## Gpn2 (GPN-loop GTPase 2) in Mus musculus [Q8VEJ1]

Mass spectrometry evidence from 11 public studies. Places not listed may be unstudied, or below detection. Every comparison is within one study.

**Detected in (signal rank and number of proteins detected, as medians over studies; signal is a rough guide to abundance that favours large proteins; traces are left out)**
- primary neurons [rank 3300 of 9200 (1 study)]
- CD8+ T cells [rank 3800 of 7900 (1 study)]
- embryo head [rank 4300 of 7400 (1 study)]
- liver [rank 4300 of 6400 (1 study)]
- ML-1 cells [rank 4900 of 7100 (1 study)]
- somites [rank 5100 of 7500 (1 study)]
- anterior presomitic mesoderm [rank 5300 of 7500 (1 study)]

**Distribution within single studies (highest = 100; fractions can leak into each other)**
- fractions of neural stem cells: cytosol 100, whole 62, nucleus 17

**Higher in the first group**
- anti-IgM + anti-CD40 + IL-4 (40 h) vs naive — B cells purified from lymph nodes of adult C57BL/6 mice — 1.8× (n=3)
- anti-IgM + IL-4 (40 h) vs naive — B cells purified from lymph nodes of adult C57BL/6 mice — 1.7× (n=3)
- CD3/CD28 activation for 24 h vs non-stimulated, empty vector — primary CD4+ T cells from mice transduced with an empty vector — 1.9× (n=4)
- CD3/CD28 activation for 48 h vs non-stimulated, empty vector — primary CD4+ T cells from mice transduced with an empty vector — 1.8× (n=4)
- hepatocyte-specific Atg7 knockout vs control — cytoplasmic fraction of livers from 3-month-old C57BL/6 mice — 1.9×

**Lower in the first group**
- early pachytene vs zygotene spermatocytes — sorted male germ cells from mouse testis — 1.5× (n=3)

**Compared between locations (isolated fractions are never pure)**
- nucleus vs whole cell input — mouse neural stem cells — 3.7× lower (n=4)
- nucleus vs cytosol — mouse neural stem cells — 6× lower (n=4)